== PRSS35 Inactive serine protease 35 in Homo sapiens [Q8N3Z0] ==

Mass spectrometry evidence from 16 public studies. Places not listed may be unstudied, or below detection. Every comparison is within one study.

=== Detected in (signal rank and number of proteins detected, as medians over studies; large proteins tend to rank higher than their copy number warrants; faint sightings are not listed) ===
* inner limiting membrane	no. 130 of 670 (1 study)
* lens capsule	no. 150 of 680 (2 studies, 76 to 230)
* epiretinal membrane	no. 390 of 1200 (1 study)
* aqueous humor	no. 420 of 1100 (3 studies, 400 to 620)
* cardiac organoids	no. 2200 of 5000 (2 studies, 1100 to 3300)
* anterior lens capsule	no. 2800 of 5500 (1 study)
* U251 cells	no. 2500 of 3600 (1 study)

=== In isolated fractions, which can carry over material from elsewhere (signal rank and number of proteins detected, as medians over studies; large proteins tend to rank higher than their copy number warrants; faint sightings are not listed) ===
* iPSC-derived astrocytes, culture medium	no. 190 of 3100 (1 study)
* iPSC-derived cardiomyocytes, culture medium	no. 400 of 1500 (1 study)

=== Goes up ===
* human iPSC-derived cardiomyocytes | day 60 vs day 5 of maturation, wild type | 30× (n=3)
* human Ff-I01 iPSCs differentiated into hepatocyte-like cells in 2D culture | day 7 of differentiation vs day 0 iPSCs | 9.9× (n=3)
* human Ff-I01 iPSCs differentiated into hepatocyte-like cells in 2D culture | day 9 of differentiation vs day 0 iPSCs | 4.1× (n=3)
* human Ff-I01 iPSCs differentiated into hepatocyte-like cells in 2D culture | day 11 of differentiation vs day 0 iPSCs | 8.9× (n=3)
* human Ff-I01 iPSCs differentiated into hepatocyte-like cells in 2D culture | day 13 of differentiation vs day 0 iPSCs | 9.1× (n=3)
* human Ff-I01 iPSCs differentiated into hepatocyte-like cells in 2D culture | day 17 of differentiation vs day 0 iPSCs | 4.4× (n=2)

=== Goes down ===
* extracellular vesicles isolated from human amniotic fluid | term vs second trimester gestation | quantified only in Second trimester (n=6)
* extracellular matrix purified from cultured human dermal fibroblasts with inducible shRNA, treated with sorbitol | doxycycline-induced anti-PRSS35 shRNA vs anti-PRSS35 shRNA without doxycycline (DMSO) | quantified only in shPRSS35 DMSO (n=3)

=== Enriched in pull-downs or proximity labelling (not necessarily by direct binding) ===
* streptavidin pull-downs from human primary fibroblasts expressing PRSS35-BirA-HA | PRSS35-BirA-HA induced with doxycycline vs uninduced vehicle control | 17× (n=3)
* RNA-binding protein pull-downs from human Jurkat T cells co-incubated with EVs from RBE cells | EV RNA-tagged pull-down vs control, 3 h co-incubation | quantified only in EV RNA 3 h (n=3)